DPT – Dermatopontin in Macaca mulatta [G7MF99]

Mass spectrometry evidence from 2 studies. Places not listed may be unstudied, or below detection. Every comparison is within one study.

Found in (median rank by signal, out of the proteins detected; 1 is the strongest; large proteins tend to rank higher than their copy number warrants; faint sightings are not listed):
  carotid artery | rank 67 of 4500 (1 study)
  uterus | rank 73 of 4800 (1 study)
  facial skin | rank 63 of 3400 (1 study)
  skin of back | rank 90 of 5300 (1 study)
  aortic arch | rank 90 of 4800 (1 study)
  femoral artery | rank 100 of 3500 (1 study)
  ovary | rank 130 of 4400 (1 study)
  femoral vein | rank 110 of 3300 (1 study)
  fallopian tube | rank 180 of 6400 (1 study)
  cecum | rank 210 of 6500 (1 study)
  stomach | rank 230 of 6600 (1 study)
  thyroid gland | rank 200 of 5000 (1 study)
  ileocecum | rank 210 of 5300 (1 study)
  lung | rank 310 of 6200 (1 study)
  duodenum | rank 470 of 5900 (1 study)
  thymus | rank 540 of 6800 (1 study)
  adrenal gland | rank 630 of 7100 (1 study)
  skeletal muscle | rank 370 of 2000 (1 study)
  heart | rank 580 of 3300 (1 study)
  pancreas | rank 1000 of 5300 (1 study)
  kidney | rank 1400 of 5900 (1 study)
  liver | rank 1500 of 4900 (1 study)
  spleen | rank 2000 of 6400 (1 study)
  pituitary gland | rank 4200 of 7200 (1 study)

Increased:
  ovary of female rhesus macaques; elderly (23-27 years) vs juvenile (3 years): 2.1x (n=4)

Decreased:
  albumin-depleted amniotic fluid from pregnant rhesus macaques; gestation day 135 vs day 85: 1.8x (n=7)